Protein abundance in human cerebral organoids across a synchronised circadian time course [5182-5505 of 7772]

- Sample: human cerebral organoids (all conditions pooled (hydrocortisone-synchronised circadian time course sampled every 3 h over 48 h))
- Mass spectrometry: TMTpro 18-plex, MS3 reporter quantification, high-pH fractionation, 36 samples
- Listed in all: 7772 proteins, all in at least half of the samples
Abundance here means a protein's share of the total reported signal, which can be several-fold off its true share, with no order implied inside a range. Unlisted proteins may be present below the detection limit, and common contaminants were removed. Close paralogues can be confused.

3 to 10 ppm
gene	protein_id	description
ABRAXAS1	Q6UWZ7	BRCA1-A complex subunit Abraxas 1
ACBD6	Q9BR61	Acyl-CoA-binding domain-containing protein 6
AGTRAP	Q6RW13	Type-1 angiotensin II receptor-associated protein
AMFR	Q9UKV5	E3 ubiquitin-protein ligase AMFR
ANAPC10	Q9UM13	Anaphase-promoting complex subunit 10
ANAPC5	Q9UJX4	Anaphase-promoting complex subunit 5
ANKRD54	Q6NXT1	Ankyrin repeat domain-containing protein 54
ANOS1	P23352	Anosmin-1
APBA1	Q02410	Amyloid-beta A4 precursor protein-binding family A member 1
APOBEC3B/APOBEC3A	Q9UH17	DNA dC->dU-editing enzyme APOBEC-3B
ARFRP1	Q13795	ADP-ribosylation factor-related protein 1
ARHGEF17	Q96PE2	Rho guanine nucleotide exchange factor 17
ATF7IP	Q6VMQ6	Activating transcription factor 7-interacting protein 1
ATG12	O94817	Ubiquitin-like protein ATG12
ATPAF2	Q8N5M1	ATP synthase mitochondrial F1 complex assembly factor 2
BAG1	Q99933	BAG family molecular chaperone regulator 1
BCAN	Q96GW7	Brevican core protein
BECN1	Q14457	Beclin-1
BICD1	Q96G01	Protein bicaudal D homolog 1
BLOC1S2	Q6QNY1	Biogenesis of lysosome-related organelles complex 1 subunit 2
BLTP1	Q2LD37	Bridge-like lipid transfer protein family member 1
BORCS6	Q96GS4	BLOC-1-related complex subunit 6
BORCS8	Q96FH0	BLOC-1-related complex subunit 8
BRD8	Q9H0E9	Bromodomain-containing protein 8
BSCL2	Q96G97	Seipin
BSDC1	Q9NW68	BSD domain-containing protein 1
C1orf174	Q8IYL3	UPF0688 protein C1orf174
C1orf21	Q9H246	Uncharacterized protein C1orf21
CA8	P35219	Carbonic anhydrase-related protein
CASKIN1	Q8WXD9	Caskin-1
CCDC177	Q9NQR7	Coiled-coil domain-containing protein 177
CCDC86	Q9H6F5	Coiled-coil domain-containing protein 86
CCDC91	Q7Z6B0	Coiled-coil domain-containing protein 91
CCM2	Q9BSQ5	Cerebral cavernous malformations 2 protein
CDIPT	O14735	CDP-diacylglycerol--inositol 3-phosphatidyltransferase
CDK18	Q07002	Cyclin-dependent kinase 18
CDK4	P11802	Cyclin-dependent kinase 4
CDK6	Q00534	Cyclin-dependent kinase 6
CDK8/CDK19	P49336	Cyclin-dependent kinase 8
CDYL	Q9Y232	Chromodomain Y-like protein
CERS1	P27544	Ceramide synthase 1
CERS2	Q96G23	Ceramide synthase 2
CHKA	P35790	Choline kinase alpha
CHPF2	Q9P2E5	Chondroitin sulfate glucuronyltransferase
CHST12	Q9NRB3	Carbohydrate sulfotransferase 12
CIBAR1	A1XBS5	CBY1-interacting BAR domain-containing protein 1
CIP2A	Q8TCG1	Protein CIP2A
CLCN5	P51795	H(+)/Cl(-) exchange transporter 5
CLK3	P49761	Dual specificity protein kinase CLK3
CLP1	Q92989	Polyribonucleotide 5'-hydroxyl-kinase Clp1
CNNM2	Q9H8M5	Metal transporter CNNM2
CNOT7	Q9UIV1	CCR4-NOT transcription complex subunit 7
COL15A1	P39059	Collagen alpha-1(XV) chain
COMMD7	Q86VX2	COMM domain-containing protein 7
COQ8B	Q96D53	Atypical kinase COQ8B, mitochondrial
CPNE4	Q96A23	Copine-4
CTNNAL1	Q9UBT7	Alpha-catulin
CUTC	Q9NTM9	Copper homeostasis protein cutC homolog
CYB5R2	Q6BCY4	NADH-cytochrome b5 reductase 2
CYLD	Q9NQC7	Ubiquitin carboxyl-terminal hydrolase CYLD
DDX52	Q9Y2R4	Probable ATP-dependent RNA helicase DDX52
DDX59	Q5T1V6	Probable ATP-dependent RNA helicase DDX59
DENND4A	Q7Z401	C-myc promoter-binding protein
DENND4C	Q5VZ89	DENN domain-containing protein 4C
DERL1	Q9BUN8	Derlin-1
DMXL1	Q9Y485	DmX-like protein 1
DNAJB5	O75953	DnaJ homolog subfamily B member 5
DTD1	Q8TEA8	D-aminoacyl-tRNA deacylase 1
ECEL1	O95672	Endothelin-converting enzyme-like 1
EFEMP1	Q12805	EGF-containing fibulin-like extracellular matrix protein 1
EFHD1	Q9BUP0	EF-hand domain-containing protein D1
ELFN2	Q5R3F8	Protein phosphatase 1 regulatory subunit 29
ELP4	Q96EB1	Elongator complex protein 4
EMX1	Q04741	Homeobox protein EMX1
ENTPD5	O75356	Nucleoside diphosphate phosphatase ENTPD5
ERBIN	Q96RT1	Erbin
ERCC5	P28715	DNA excision repair protein ERCC-5
EXOG	Q9Y2C4	Nuclease EXOG, mitochondrial
EXT2	Q93063	Exostosin-2
FBLN2	P98095	Fibulin-2
FEM1B	Q9UK73	Protein fem-1 homolog B
FGD1	P98174	FYVE, RhoGEF and PH domain-containing protein 1
FJX1	Q86VR8	Four-jointed box protein 1
FRZB	Q92765	Secreted frizzled-related protein 3
GAB1	Q13480	GRB2-associated-binding protein 1
GBA2	Q9HCG7	Non-lysosomal glucosylceramidase
GBP1	P32455	Guanylate-binding protein 1
GGA2	Q9UJY4	ADP-ribosylation factor-binding protein GGA2
GNA12	Q03113	Guanine nucleotide-binding protein subunit alpha-12
GNG4	P50150	Guanine nucleotide-binding protein G(I)/G(S)/G(O) subunit gamma-4
GNL2	Q13823	Nucleolar GTP-binding protein 2
GOPC	Q9HD26	Golgi-associated PDZ and coiled-coil motif-containing protein
GORASP1	Q9BQQ3	Golgi reassembly-stacking protein 1
GPAT3	Q53EU6	Glycerol-3-phosphate acyltransferase 3
GPR50	Q13585	Melatonin-related receptor
GPRIN3	Q6ZVF9	G protein-regulated inducer of neurite outgrowth 3
GUCY1B1	Q02153	Guanylate cyclase soluble subunit beta-1
HABP4	Q5JVS0	Intracellular hyaluronan-binding protein 4
HECW1	Q76N89	E3 ubiquitin-protein ligase HECW1
HELZ	P42694	Probable helicase with zinc finger domain
HLTF	Q14527	Helicase-like transcription factor
HMGN1	P05114	Non-histone chromosomal protein HMG-14
HNMT	P50135	Histamine N-methyltransferase
HSPA14	Q0VDF9	Heat shock 70 kDa protein 14
IFI30	P13284	Gamma-interferon-inducible lysosomal thiol reductase
IFT70A/IFT70B	Q86WT1	Intraflagellar transport protein 70A
INTS1	Q8N201	Integrator complex subunit 1
ITGA5	P08648	Integrin alpha-5
ITPKB	P27987	Inositol-trisphosphate 3-kinase B
KCT2	Q8NC54	Keratinocyte-associated transmembrane protein 2
KIAA1143	Q96AT1	Uncharacterized protein KIAA1143
KIAA1191	Q96A73	Putative monooxygenase p33MONOX
KIAA1217	Q5T5P2	Sickle tail protein homolog
KIAA1671	Q9BY89	Uncharacterized protein KIAA1671
KIF4A/KIF4B	O95239	Chromosome-associated kinesin KIF4A
KIFC1	Q9BW19	Kinesin-like protein KIFC1
KXD1	Q9BQD3	KxDL motif-containing protein 1
LAGE3	Q14657	EKC/KEOPS complex subunit LAGE3
LARP4B	Q92615	La-related protein 4B
LHX2/LHX9	P50458	LIM/homeobox protein Lhx2
LMCD1	Q9NZU5	LIM and cysteine-rich domains protein 1
LMTK2	Q8IWU2	Serine/threonine-protein kinase LMTK2
LRCH1	Q9Y2L9	Leucine-rich repeat and calponin homology domain-containing protein 1
LRFN1	Q9P244	Leucine-rich repeat and fibronectin type III domain-containing protein 1
LRRC1	Q9BTT6	Leucine-rich repeat-containing protein 1
LRRC8A	Q8IWT6	Volume-regulated anion channel subunit LRRC8A
LUZP1	Q86V48	Leucine zipper protein 1
MAD2L2	Q9UI95	Mitotic spindle assembly checkpoint protein MAD2B
MAN1A2	O60476	Mannosyl-oligosaccharide 1,2-alpha-mannosidase IB
MAN2A1	Q16706	Alpha-mannosidase 2
MAP9	Q49MG5	Microtubule-associated protein 9
MAX	P61244	Protein max
MCRS1	Q96EZ8	Microspherule protein 1
MED15	Q96RN5	Mediator of RNA polymerase II transcription subunit 15
MED27	Q6P2C8	Mediator of RNA polymerase II transcription subunit 27
MED8	Q96G25	Mediator of RNA polymerase II transcription subunit 8
MFSD10	Q14728	Major facilitator superfamily domain-containing protein 10
MGA	Q8IWI9	MAX gene-associated protein
MGAT2	Q10469	Alpha-1,6-mannosyl-glycoprotein 2-beta-N-acetylglucosaminyltransferase
MINDY1	Q8N5J2	Ubiquitin carboxyl-terminal hydrolase MINDY-1
MINK1	Q8N4C8	Misshapen-like kinase 1
MRPL14	Q6P1L8	Large ribosomal subunit protein uL14m
MRPL50	Q8N5N7	Large ribosomal subunit protein mL50
MRPS12	O15235	Small ribosomal subunit protein uS12m
MRPS16	Q9Y3D3	Small ribosomal subunit protein bS16m
MRPS2	Q9Y399	Small ribosomal subunit protein uS2m
MRTFA	Q969V6	Myocardin-related transcription factor A
MRTFB	Q9ULH7	Myocardin-related transcription factor B
MSL1	Q68DK7	Male-specific lethal 1 homolog
MSTO1	Q9BUK6	Protein misato homolog 1
MTIF3	Q9H2K0	Translation initiation factor IF-3, mitochondrial
MTMR2	Q13614	Phosphatidylinositol-3,5-bisphosphate 3-phosphatase MTMR2
MTRES1	Q9P0P8	Mitochondrial transcription rescue factor 1
MUL1	Q969V5	Mitochondrial ubiquitin ligase activator of NFKB 1
MYCBP	Q99417	c-Myc-binding protein
MYL1/MYL3	P05976	Myosin light chain 1/3, skeletal muscle isoform
MYO1E	Q12965	Unconventional myosin-Ie
NADSYN1	Q6IA69	Glutamine-dependent NAD(+) synthetase
NANP	Q8TBE9	N-acylneuraminate-9-phosphatase
NDUFC2/NDUFC2-KCTD14	O95298	NADH dehydrogenase [ubiquinone] 1 subunit C2
NELL2	Q99435	Protein kinase C-binding protein NELL2
NFATC4	Q14934	Nuclear factor of activated T-cells, cytoplasmic 4
NFU1	Q9UMS0	NFU1 iron-sulfur cluster scaffold homolog, mitochondrial
NKTR	P30414	NK-tumor recognition protein
NLRP2/NLRP7	Q9NX02	NACHT, LRR and PYD domains-containing protein 2
NOC3L	Q8WTT2	Nucleolar complex protein 3 homolog
NOL10	Q9BSC4	Nucleolar protein 10
NOP14	P78316	Nucleolar protein 14
NOTCH1	P46531	Neurogenic locus notch homolog protein 1
NSRP1	Q9H0G5	Nuclear speckle splicing regulatory protein 1
NUDT14	O95848	Uridine diphosphate glucose pyrophosphatase NUDT14
NUP35	Q8NFH5	Nucleoporin NUP35
OCLN	Q16625	Occludin
OGDHL	Q9ULD0	2-oxoglutarate dehydrogenase-like, mitochondrial
OSTF1	Q92882	Osteoclast-stimulating factor 1
OTULIN	Q96BN8	Ubiquitin thioesterase otulin
PAG1	Q9NWQ8	Phosphoprotein associated with glycosphingolipid-enriched microdomains 1
PALM2AKAP2	Q9Y2D5	PALM2-AKAP2 fusion protein
PARD3B	Q8TEW8	Partitioning defective 3 homolog B
PARS2	Q7L3T8	Probable proline--tRNA ligase, mitochondrial
PBK	Q96KB5	Lymphokine-activated killer T-cell-originated protein kinase
PCDH1	Q08174	Protocadherin-1
PCP4L1	A6NKN8	Purkinje cell protein 4-like protein 1
PDE7B	Q9NP56	3',5'-cyclic-AMP phosphodiesterase 7B
PDPR	Q8NCN5	Pyruvate dehydrogenase phosphatase regulatory subunit, mitochondrial
PEX12	O00623	Peroxisome assembly protein 12
PGGT1B	P53609	Geranylgeranyl transferase type-1 subunit beta
PGPEP1	Q9NXJ5	Pyroglutamyl-peptidase 1
PGS1	Q32NB8	CDP-diacylglycerol--glycerol-3-phosphate 3-phosphatidyltransferase, mitochondrial
PHF1	O43189	PHD finger protein 1
PHF12	Q96QT6	PHD finger protein 12
PHF8	Q9UPP1	Histone lysine demethylase PHF8
PICK1	Q9NRD5	PRKCA-binding protein
PIGA	P37287	Phosphatidylinositol N-acetylglucosaminyltransferase subunit A
PIP4K2A	P48426	Phosphatidylinositol 5-phosphate 4-kinase type-2 alpha
PISD	Q9UG56	Phosphatidylserine decarboxylase proenzyme, mitochondrial
PLEKHA2	Q9HB19	Pleckstrin homology domain-containing family A member 2
PLEKHF1	Q96S99	Pleckstrin homology domain-containing family F member 1
PLEKHG2	Q9H7P9	Pleckstrin homology domain-containing family G member 2
POLD3	Q15054	DNA polymerase delta subunit 3
POLI	Q9UNA4	DNA polymerase iota
POLR3B	Q9NW08	DNA-directed RNA polymerase III subunit RPC2
POMT1	Q9Y6A1	Protein O-mannosyl-transferase 1
POP7	O75817	Ribonuclease P protein subunit p20
PPL	O60437	Periplakin
PPP1CC	P36873	Serine/threonine-protein phosphatase PP1-gamma catalytic subunit
PPP1R37	O75864	Protein phosphatase 1 regulatory subunit 37
PRKAB1	Q9Y478	5'-AMP-activated protein kinase subunit beta-1
PRMT3	O60678	Protein arginine N-methyltransferase 3
PRR12	Q9ULL5	Proline-rich protein 12
PRR3	P79522	Proline-rich protein 3
PRRT1	Q99946	Proline-rich transmembrane protein 1
PSD2	Q9BQI7	PH and SEC7 domain-containing protein 2
PTGDS	P41222	Prostaglandin-H2 D-isomerase
PTPRG	P23470	Receptor-type tyrosine-protein phosphatase gamma
PUM2	Q8TB72	Pumilio homolog 2
QPCTL	Q9NXS2	Glutaminyl-peptide cyclotransferase-like protein
QSOX2	Q6ZRP7	Sulfhydryl oxidase 2
RABL2B/RABL2A	Q9UNT1	Rab-like protein 2B
RAP2A	P10114	Ras-related protein Rap-2a
RBM18	Q96H35	Probable RNA-binding protein 18
RBMX2	Q9Y388	RNA-binding motif protein, X-linked 2
RCC1L	Q96I51	RCC1-like G exchanging factor-like protein
REEP2	Q9BRK0	Receptor expression-enhancing protein 2
RELL1	Q8IUW5	RELT-like protein 1
REXO2	Q9Y3B8	Oligoribonuclease, mitochondrial
RFT1	Q96AA3	Man(5)GlcNAc(2)-PP-dolichol translocation protein RFT1
RIOK3	O14730	Serine/threonine-protein kinase RIO3
RNF11	Q9Y3C5	RING finger protein 11
RNF13	O43567	E3 ubiquitin-protein ligase RNF13
RNF7	Q9UBF6	RING-box protein 2
RP9	Q8TA86	Retinitis pigmentosa 9 protein
RPGR	Q92834	X-linked retinitis pigmentosa GTPase regulator
RPUSD2	Q8IZ73	Pseudouridylate synthase RPUSD2
RRAGA	Q7L523	Ras-related GTP-binding protein A
RSPH4A	Q5TD94	Radial spoke head protein 4 homolog A
RSPO3	Q9BXY4	R-spondin-3
RTN4RL2	Q86UN3	Reticulon-4 receptor-like 2
RUNDC3A	Q59EK9	RUN domain-containing protein 3A
RUNDC3B	Q96NL0	RUN domain-containing protein 3B
SAAL1	Q96ER3	Protein SAAL1
SAMD4B	Q5PRF9	Protein Smaug homolog 2
SCAPER	Q9BY12	S phase cyclin A-associated protein in the endoplasmic reticulum
SDAD1	Q9NVU7	Protein SDA1 homolog
SETD7	Q8WTS6	Histone-lysine N-methyltransferase SETD7
SFSWAP	Q12872	Splicing factor, suppressor of white-apricot homolog
SIK3	Q9Y2K2	Serine/threonine-protein kinase SIK3
SLAIN1	Q8ND83	SLAIN motif-containing protein 1
SLC12A6	Q9UHW9	Solute carrier family 12 member 6
SLC25A19	Q9HC21	Mitochondrial thiamine pyrophosphate carrier
SLC25A40	Q8TBP6	Mitochondrial glutathione transporter SLC25A40
SLC29A1	Q99808	Equilibrative nucleoside transporter 1
SLC30A5	Q8TAD4	Proton-coupled zinc antiporter SLC30A5
SLC30A7	Q8NEW0	Zinc transporter 7
SLU7	O95391	Pre-mRNA-splicing factor SLU7
SMC5	Q8IY18	Structural maintenance of chromosomes protein 5
SMOC1	Q9H4F8	SPARC-related modular calcium-binding protein 1
SNUPN	O95149	Snurportin-1
SPAG7	O75391	Sperm-associated antigen 7
SPIRE1	Q08AE8	Protein spire homolog 1
SPOCK3	Q9BQ16	Testican-3
SRSF12	Q8WXF0	Serine/arginine-rich splicing factor 12
SSH1	Q8WYL5	Protein phosphatase Slingshot homolog 1
STARD3	Q14849	StAR-related lipid transfer protein 3
STARD7	Q9NQZ5	StAR-related lipid transfer protein 7, mitochondrial
STK11	Q15831	Serine/threonine-protein kinase STK11
STRA6	Q9BX79	Receptor for retinol uptake STRA6
STX17	P56962	Syntaxin-17
STX7	O15400	Syntaxin-7
STXBP5	Q5T5C0	Syntaxin-binding protein 5
SUCO	Q9UBS9	SUN domain-containing ossification factor
TACO1	Q9BSH4	Translational activator of cytochrome c oxidase 1
TADA1	Q96BN2	Transcriptional adapter 1
TARBP2	Q15633	RISC-loading complex subunit TARBP2
TCEAL1	Q15170	Transcription elongation factor A protein-like 1
TEAD3/TEAD1/TEAD4	Q99594	Transcriptional enhancer factor TEF-5
TECPR2	O15040	Tectonin beta-propeller repeat-containing protein 2
TES	Q9UGI8	Testin
TIMM8B	Q9Y5J9	Mitochondrial import inner membrane translocase subunit Tim8 B
TMEM131	Q92545	Transmembrane protein 131
TMEM67	Q5HYA8	Meckelin
TMEM97	Q5BJF2	Sigma intracellular receptor 2
TMUB1	Q9BVT8	Transmembrane and ubiquitin-like domain-containing protein 1
TNRC6B	Q9UPQ9	Trinucleotide repeat-containing gene 6B protein
TNRC6C	Q9HCJ0	Trinucleotide repeat-containing gene 6C protein
TRAPPC2L	Q9UL33	Trafficking protein particle complex subunit 2-like protein
TRIM16	O95361	Tripartite motif-containing protein 16
TRIM26	Q12899	Tripartite motif-containing protein 26
TSPAN18	Q96SJ8	Tetraspanin-18
TSPAN7	P41732	Tetraspanin-7
TTC21B	Q7Z4L5	Tetratricopeptide repeat protein 21B
TUT1	Q9H6E5	Speckle targeted PIP5K1A-regulated poly(A) polymerase
UBAC1	Q9BSL1	Ubiquitin-associated domain-containing protein 1
UBE2E2	Q96LR5	Ubiquitin-conjugating enzyme E2 E2
UBE3C	Q15386	Ubiquitin-protein ligase E3C
UBR2	Q8IWV8	E3 ubiquitin-protein ligase UBR2
USP3	Q9Y6I4	Ubiquitin carboxyl-terminal hydrolase 3
USP32	Q8NFA0	Ubiquitin carboxyl-terminal hydrolase 32
UVRAG	Q9P2Y5	UV radiation resistance-associated gene protein
VAMP3	Q15836	Vesicle-associated membrane protein 3
VASN	Q6EMK4	Vasorin
VTI1A	Q96AJ9	Vesicle transport through interaction with t-SNAREs homolog 1A
WDCP	Q9H6R7	WD repeat and coiled-coil-containing protein
WDR3	Q9UNX4	WD repeat-containing protein 3
WDR55	Q9H6Y2	WD repeat-containing protein 55
WDR6	Q9NNW5	tRNA (34-2'-O)-methyltransferase regulator WDR6
WDR89	Q96FK6	WD repeat-containing protein 89
WNT5A	P41221	Protein Wnt-5a
WWP2	O00308	NEDD4-like E3 ubiquitin-protein ligase WWP2
XPA	P23025	DNA repair protein complementing XP-A cells
XRCC4	Q13426	DNA repair protein XRCC4
YEATS4	O95619	YEATS domain-containing protein 4
YJU2	Q9BW85	Splicing factor YJU2
ZBTB18	Q99592	Zinc finger and BTB domain-containing protein 18
ZDHHC17	Q8IUH5	Palmitoyltransferase ZDHHC17
ZDHHC5	Q9C0B5	Palmitoyltransferase ZDHHC5
ZFHX3	Q15911	Zinc finger homeobox protein 3
ZFP36L1	Q07352	mRNA decay activator protein ZFP36L1
ZNF219	Q9P2Y4	Zinc finger protein 219
ZNF521	Q96K83	Zinc finger protein 521
ZNF622	Q969S3	Cytoplasmic 60S subunit biogenesis factor ZNF622
ZNRF1	Q8ND25	E3 ubiquitin-protein ligase ZNRF1
ZSCAN2	Q7Z7L9	Zinc finger and SCAN domain-containing protein 2
ZUP1	Q96AP4	Zinc finger-containing ubiquitin peptidase 1